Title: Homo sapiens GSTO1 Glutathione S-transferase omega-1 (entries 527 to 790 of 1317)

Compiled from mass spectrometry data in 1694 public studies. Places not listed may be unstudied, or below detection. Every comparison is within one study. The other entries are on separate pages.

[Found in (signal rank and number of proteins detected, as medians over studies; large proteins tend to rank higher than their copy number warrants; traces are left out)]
* A549 cells (Homo sapiens with Severe acute respiratory syndrome coronavirus 2) | no. 530 of 4100 (4 studies, 230 to 640)
* A549-hACE2 cells (Homo sapiens with Severe acute respiratory syndrome coronavirus 2) | no. 680 of 6700 (1 study)
* SCaBER cells | no. 610 of 5400 (1 study)
* maternal-fetal contact region | no. 290 of 1200 (1 study)
* 786-O cells | no. 340 of 1600 (3 studies, 270 to 420)
* temporal artery | no. 540 of 4200 (1 study)
* tonsil | no. 500 of 3600 (2 studies, 440 to 560)
* activated CD4+ T cells | no. 490 of 3400 (1 study)
* JeKo-1 cells | no. 620 of 5500 (1 study)
* Huh-7 Lunet cells | no. 440 of 2700 (1 study)
* retina | no. 540 of 4100 (2 studies, 370 to 710)
* TEX cells | no. 690 of 6800 (1 study)
* MEL202 R625G-DEG cells | no. 750 of 7900 (1 study)
* 3D intestinal model | no. 280 of 1100 (1 study)
* WM989-A6-G3 cells | no. 140 of 280 (1 study)
* bone marrow mesenchymal stromal cells | no. 590 of 4800 (2 studies, 280 to 900)
* LM3 cells | no. 620 of 5300 (1 study)
* cerebral arteries | no. 180 of 430 (1 study)
* dermis | no. 430 of 2500 (2 studies, 220 to 640)
* MM.1S cells | no. 640 of 5600 (8 studies, middle half 270 to 840)
* KGN cells | no. 550 of 4100 (3 studies, 320 to 620)
* H4 cells | no. 620 of 5100 (1 study)
* HPAF-II cells | no. 450 of 2700 (3 studies, 140 to 470)
* HPAC cells | no. 420 of 2400 (3 studies, 340 to 1200)
* cartilage | no. 220 of 620 (1 study)
* regulatory T cells | no. 480 of 3100 (1 study)
* intervertebral disc (Homo sapiens with Mycobacterium tuberculosis) | no. 320 of 1400 (1 study)
* type 2 skeletal muscle fibers | no. 380 of 1900 (1 study)
* sputum | no. 270 of 960 (5 studies, 120 to 370)
* breast | no. 440 of 2600 (5 studies, 260 to 800)
* gastric tumor stroma | no. 340 of 1500 (1 study)
* intervertebral disc | no. 320 of 1400 (1 study)
* KM12L4a cells | no. 650 of 5600 (1 study)
* NCI-H838 cells | no. 490 of 3100 (1 study)
* terminal ileum | no. 340 of 1500 (1 study)
* LX-2 cells | no. 750 of 7300 (2 studies, 140 to 1400)
* neural progenitor cells | no. 660 of 5700 (5 studies, 340 to 1400)
* astrocytes (Homo sapiens with Severe acute respiratory syndrome coronavirus 2) | no. 660 of 5600 (1 study)
* HMEC-1 cells | no. 510 of 3300 (1 study)
* VCaP cells | no. 700 of 6300 (2 studies, 350 to 1100)
* AML cells | no. 690 of 6000 (3 studies, 110 to 910)
* 293T cells (Homo sapiens with Severe acute respiratory syndrome coronavirus 2) | no. 780 of 7600 (1 study)
* MOLT-4 cells | no. 660 of 5600 (2 studies, 360 to 970)
* KCNR cells | no. 840 of 8700 (1 study)
* mitral valve | no. 490 of 3000 (1 study)
* 22Rv1 cells | no. 640 of 5100 (9 studies, middle half 520 to 760)
* HL-60 cells | no. 560 of 3800 (5 studies, 180 to 780)
* CD34+ bone marrow cells | no. 580 of 4100 (1 study)
* intestine | no. 420 of 2200 (1 study)
* A549-ACE2 cells (Homo sapiens with Severe acute respiratory syndrome coronavirus 2) | no. 680 of 5700 (3 studies, 400 to 720)
* SW48 cells | no. 530 of 3400 (1 study)
* ovarian clear cell carcinoma cells | no. 710 of 6100 (1 study)
* gastric tumor tissue immune cells | no. 370 of 1600 (1 study)
* conventional CD4+ T cells | no. 500 of 3000 (1 study)
* MDA-MB-436 cells | no. 370 of 1600 (1 study)
* placental villi (Homo sapiens with Zika virus) | no. 520 of 3200 (1 study)
* amniotic fluid cells | no. 390 of 1800 (3 studies, 340 to 610)
* synovial membrane | no. 770 of 7000 (1 study)
* THP-1 cells (Homo sapiens with Semliki Forest virus) | no. 650 of 4900 (1 study)
* HMC3 cells | no. 830 of 8100 (2 studies, 650 to 1000)
* CD3+ T cells | no. 520 of 3100 (1 study)
* wound fluid | no. 250 of 750 (1 study)
* MCF7-TR cells | no. 330 of 1300 (1 study)
* seminal vesicle | no. 400 of 1800 (1 study)
* Mast97 cells | no. 870 of 8700 (1 study)
* A549-ACE2 cells | no. 700 of 5700 (3 studies, 390 to 860)
* lung tumor | no. 640 of 4700 (5 studies, 100 to 1100)
* premotor cortex | no. 570 of 3700 (1 study)
* HUVEC-CS cells | no. 720 of 5900 (1 study)
* Hs 578T cells | no. 700 of 5600 (2 studies, 400 to 1000)
* cardiac microtissue | no. 540 of 3300 (1 study)
* glomeruli | no. 380 of 1600 (3 studies, 190 to 890)
* KURAMOCHI cells | no. 670 of 5100 (1 study)
* RERF-LC-KJ cells | no. 540 of 3300 (1 study)
* H226 cells | no. 530 of 3100 (1 study)
* nasal epithelium ALI culture (Homo sapiens with Severe acute respiratory syndrome coronavirus 2) | no. 620 of 4300 (1 study)
* nasal epithelium ALI culture | no. 630 of 4300 (1 study)
* exocrine pancreas parenchyma | no. 480 of 2500 (1 study)
* organotypic epidermis | no. 790 of 6700 (1 study)
* double-positive cells | no. 730 of 5800 (1 study)
* giant cell tumor of bone cells | no. 810 of 7000 (1 study)
* NCI-H1975 cells | no. 720 of 5500 (2 studies, 580 to 850)
* pluripotent stem cells | no. 730 of 5600 (1 study)
* glioma stem cells | no. 810 of 7000 (3 studies, 670 to 1800)
* vagina (microbial community with Homo sapiens) | no. 220 of 520 (1 study)
* anus | no. 490 of 2600 (1 study)
* MCF7 cells | no. 630 of 4200 (34 studies, middle half 420 to 960)
* skeletal muscle fibers | no. 450 of 2200 (7 studies, 320 to 780)
* left atrial appendage | no. 460 of 2200 (1 study)
* SK-N-BE(2) cells | no. 800 of 6600 (2 studies, 500 to 1100)
* amygdala | no. 410 of 1700 (1 study)
* brain parenchyma | no. 240 of 570 (1 study)
* placental villi | no. 560 of 3200 (1 study)
* podocytes | no. 510 of 2700 (2 studies, 490 to 540)
* JSQ-3 cells | no. 570 of 3300 (1 study)
* Ewing sarcoma cells | no. 850 of 7300 (1 study)
* OMM2.3 cells | no. 580 of 3300 (1 study)
* HPB-ALL cells | no. 570 of 3200 (1 study)
* SK-HEP-1 cells | no. 600 of 3600 (1 study)
* dental pulp | no. 300 of 870 (1 study)
* neuroepithelial stem cells | no. 570 of 3200 (1 study)
* SUP-T1 cells | no. 520 of 2700 (2 studies, 340 to 710)
* pancreatic β-like cell spheroids | no. 490 of 2400 (1 study)
* MD55A3 cells | no. 890 of 7700 (1 study)
* SK-N-SH cells | no. 580 of 3300 (1 study)
* endothelial cells | no. 530 of 2700 (2 studies, 500 to 550)
* ABC-1 cells | no. 590 of 3300 (1 study)
* NT2 cells | no. 800 of 6100 (2 studies, 380 to 1200)
* skeletal muscle myotubes | no. 600 of 3400 (2 studies, 210 to 980)
* CCRF-CEM cells | no. 620 of 3600 (1 study)
* midbrain organoids | no. 810 of 6300 (1 study)
* Calu-3 cells | no. 890 of 7400 (2 studies, 260 to 1500)
* pleura | no. 770 of 5500 (1 study)
* transplanted colon organoids | no. 710 of 4700 (1 study)
* Ishikawa cells | no. 760 of 5400 (2 studies, 620 to 900)
* tubulointerstitium | no. 370 of 1300 (1 study)
* HLE-B3 cells | no. 710 of 4600 (1 study)
* CD4+ T cells | no. 760 of 5200 (4 studies, 140 to 1800)
* Merkel cell carcinoma xenograft tumor (Homo sapiens with Mus musculus) | no. 1100 of 11000 (1 study)
* UM-UC-3 cells | no. 680 of 4100 (2 studies, 470 to 890)
* duodenum | no. 380 of 1300 (2 studies, 360 to 400)
* olfactory mucosa | no. 610 of 3300 (1 study)
* air-liquid interface bronchial epithelial cultures (Homo sapiens with Rhinovirus C) | no. 460 of 1900 (1 study)
* adipose-derived stem cells | no. 590 of 3100 (1 study)
* iPSC-derived cardiac cells | no. 880 of 6800 (1 study)
* 3D bone model | no. 620 of 3300 (1 study)
* OSU-CLL cells | no. 310 of 840 (1 study)
* RPTEC/TERT1 cells | no. 620 of 3300 (2 studies, 510 to 730)
* urothelial cells | no. 930 of 7500 (1 study)
* ERα-CALUX cells | no. 740 of 4700 (1 study)
* motor cortex | no. 600 of 3000 (1 study)
* B cells | no. 580 of 2900 (3 studies, 100 to 930)
* skin | no. 530 of 2400 (12 studies, middle half 400 to 750)
* ascending colon | no. 520 of 2300 (1 study)
* placenta | no. 430 of 1600 (3 studies, 230 to 720)
* iPSC-derived neurons | no. 890 of 6800 (6 studies, 680 to 1100)
* uterosacral ligament | no. 320 of 870 (1 study)
* KMS-34 cells | no. 740 of 4700 (1 study)
* PEER cells | no. 640 of 3400 (1 study)
* MCF7 and T47D cells | no. 940 of 7400 (1 study)
* cerebellar cortex | no. 420 of 1500 (1 study)
* Purkinje cells | no. 640 of 3400 (1 study)
* enteroids | no. 880 of 6300 (1 study)
* dermal interstitial fluid | no. 330 of 900 (1 study)
* Huh7 xenograft tumor (Homo sapiens with Mus musculus) | no. 740 of 4400 (1 study)
* GP2d cells | no. 870 of 6200 (1 study)
* cerebral thrombus | no. 260 of 530 (1 study)
* OV231 cells | no. 940 of 7200 (1 study)
* 293T cells | no. 820 of 5400 (2 studies, 790 to 840)
* MDA-MB-468 cells | no. 830 of 5600 (5 studies, 530 to 1500)
* testis | no. 840 of 5700 (1 study)
* pancreatic neuroendocrine neoplasm | no. 930 of 7000 (1 study)
* BLM cells | no. 980 of 7700 (1 study)
* SW1990 cells | no. 940 of 7000 (1 study)
* urothelial cells (Homo sapiens with BK polyomavirus) | no. 970 of 7500 (1 study)
* trigeminal ganglion | no. 540 of 2300 (1 study)
* Burkitt lymphoma tumor | no. 790 of 4900 (1 study)
* peripheral blood AML blasts | no. 840 of 5500 (1 study)
* craniopharyngioma | no. 680 of 3600 (1 study)
* alveolar type 2 epithelial cells | no. 580 of 2600 (1 study)
* HaCaT cells | no. 550 of 2300 (10 studies, middle half 460 to 670)
* SK-MEL-147 cells | no. 1000 of 8000 (1 study)
* astrocytes (Homo sapiens with Human immunodeficiency virus 1 with Severe acute respiratory syndrome coronavirus 2) | no. 860 of 5600 (1 study)
* GSC456 glioblastoma stem cells | no. 970 of 7000 (1 study)
* KARPAS-45 cells | no. 670 of 3400 (1 study)
* cerebral organoids | no. 880 of 5700 (8 studies, middle half 720 to 1200)
* MOLT-16 cells | no. 670 of 3400 (1 study)
* pancreas | no. 590 of 2600 (7 studies, 81 to 2400)
* visceral adipose tissue | no. 550 of 2300 (3 studies, 270 to 670)
* C1R cells | no. 550 of 2200 (1 study)
* NT2-D1 cells | no. 820 of 4800 (1 study)
* paraganglioma | no. 690 of 3500 (1 study)
* SeAx cells | no. 700 of 3500 (1 study)
* MO3.13 cells | no. 600 of 2600 (2 studies, 530 to 670)
* intestinal epithelial cell monolayers | no. 880 of 5500 (1 study)
* saliva | no. 330 of 770 (11 studies, middle half 200 to 450)
* iPSC-derived podocytes | no. 700 of 3400 (1 study)
* patient-derived glioblastoma cells | no. 770 of 4100 (1 study)
* ovarian carcinoma | no. 800 of 4400 (1 study)
* CD8+ T cell clones | no. 640 of 2800 (1 study)
* urothelial tumor cells | no. 730 of 3700 (1 study)
* granulosa cells | no. 760 of 4000 (4 studies, 280 to 1100)
* P12-ICHIKAWA cells | no. 700 of 3300 (1 study)
* distal colon | no. 480 of 1600 (1 study)
* CuFi-5 cells | no. 740 of 3700 (1 study)
* A549 cells (Homo sapiens with Human adenovirus C serotype 5) | no. 910 of 5600 (1 study)
* MKN cells | no. 580 of 2200 (1 study)
* sweat | no. 370 of 920 (2 studies, 360 to 380)
* follicular fluid | no. 380 of 980 (1 study)
* SiHa cells | no. 460 of 1400 (1 study)
* HK-2 cells | no. 830 of 4600 (2 studies, 340 to 1300)
* C-33 A cells | no. 450 of 1400 (1 study)
* pancreatic stroma | no. 550 of 2000 (1 study)
* OE19 cells | no. 710 of 3200 (1 study)
* glioblastoma tumor | no. 700 of 3100 (1 study)
* T-ALL cells | no. 860 of 4800 (2 studies, 530 to 1200)
* pancreatic tumor stroma | no. 550 of 1900 (1 study)
* ileal surface epithelium | no. 410 of 1100 (1 study)
* HCC38 cells | no. 390 of 960 (1 study)
* Caki-2 cells | no. 720 of 3300 (1 study)
* induced neurons | no. 970 of 5900 (5 studies, 400 to 1400)
* proximal colon | no. 500 of 1600 (1 study)
* Huh7 cells (Homo sapiens with Dengue virus) | no. 540 of 1800 (1 study)
* neurons | no. 960 of 5800 (1 study)
* muscle-tendon tissue | no. 700 of 3000 (1 study)
* melanoma tumor | no. 660 of 2700 (1 study)
* MAST109 cells | no. 1200 of 8700 (1 study)
* metastatic tumor | no. 590 of 2100 (1 study)
* KM12 cells | no. 960 of 5500 (2 studies, 900 to 1000)
* honeycomb cyst airway | no. 770 of 3500 (1 study)
* SW480 and SW620 cells | no. 780 of 3700 (1 study)
* SD-1 cells | no. 980 of 5700 (1 study)
* prostate tumor xenograft | no. 510 of 1500 (1 study)
* breast tumor | no. 750 of 3200 (9 studies, middle half 540 to 830)
* thymus | no. 730 of 3100 (1 study)
* adipocytes | no. 800 of 3700 (2 studies, 770 to 840)
* vestibular schwannoma | no. 300 of 530 (1 study)
* ChiPS4 cells | no. 820 of 3900 (1 study)
* thyroid | no. 580 of 1900 (3 studies, 360 to 660)
* abdominal aorta | no. 330 of 600 (1 study)
* sural nerve | no. 410 of 920 (1 study)
* skin dermal-epidermal junction | no. 410 of 920 (1 study)
* glomerulus | no. 580 of 1800 (5 studies, 140 to 1000)
* fibroblasts (Homo sapiens with Human betaherpesvirus 5) | no. 1100 of 6900 (1 study)
* OVCAR-3 cells | no. 1200 of 7300 (3 studies, 260 to 1800)
* lymphoblastoid cells | no. 820 of 3600 (2 studies, 750 to 880)
* SCC13 cells | no. 900 of 4400 (1 study)
* epidermis | no. 620 of 2100 (4 studies, 310 to 1100)
* outer annulus fibrosus | no. 540 of 1500 (1 study)
* iPSC-derived cardiomyocyte differentiation culture | no. 910 of 4400 (1 study)
* fibroblastic foci | no. 620 of 2000 (2 studies, 520 to 720)
* osteosarcoma cells | no. 1200 of 7100 (1 study)
* tear fluid and conjunctival cells | no. 460 of 1100 (1 study)
* AC16 cells (Homo sapiens with Severe acute respiratory syndrome coronavirus 2) | no. 930 of 4400 (1 study)
* blood plasma | no. 340 of 570 (9 studies, middle half 320 to 370)
* high-grade glioma | no. 830 of 3500 (2 studies, 540 to 1100)
* H1944 cells | no. 730 of 2700 (1 study)
* induced pluripotent stem cells | no. 1200 of 7000 (20 studies, middle half 1000 to 1600)
* kidney organoids | no. 890 of 3800 (2 studies, 360 to 1400)
* LN-229 cells | no. 640 of 2000 (2 studies, 480 to 790)
* medulla-derived Silk-Ovarioids | no. 350 of 580 (1 study)
* iPSC-derived neuronal cells | no. 1300 of 7600 (1 study)
* LNCaP AI cells | no. 1200 of 6700 (1 study)
* HCCLM3 cells | no. 1100 of 5800 (1 study)
* middle temporal gyrus | no. 830 of 3200 (1 study)
* H1975 cells | no. 800 of 3000 (1 study)
* esophagus | no. 770 of 2800 (6 studies, 560 to 850)
* H292 cells | no. 600 of 1700 (1 study)
* NUGC cells | no. 700 of 2200 (1 study)
* C-28/I2 cells | no. 910 of 3800 (1 study)
* oral squamous cell carcinoma tissue | no. 620 of 1700 (1 study)
* gingiva | no. 570 of 1400 (1 study)
* HSC-6 cells | no. 860 of 3200 (1 study)
* umbilical cord blood | no. 710 of 2200 (1 study)
* synovial fluid | no. 330 of 490 (1 study)
* epithelium overlying fibroblastic foci | no. 760 of 2500 (1 study)
* COR-L24 cells | no. 1400 of 8500 (1 study)
* OCI-Ly1 cells | no. 1400 of 7900 (1 study)
* retinal pigment epithelium | no. 1300 of 7100 (1 study)
* bladder cancer cell lines | no. 1100 of 4900 (1 study)
* NCI-H660 cells | no. 1500 of 9500 (1 study)
* H9 embryonic stem cells | no. 1000 of 4600 (1 study)
* lymph node | no. 700 of 2000 (1 study)
* KYSE-270 cells | no. 1400 of 8300 (1 study)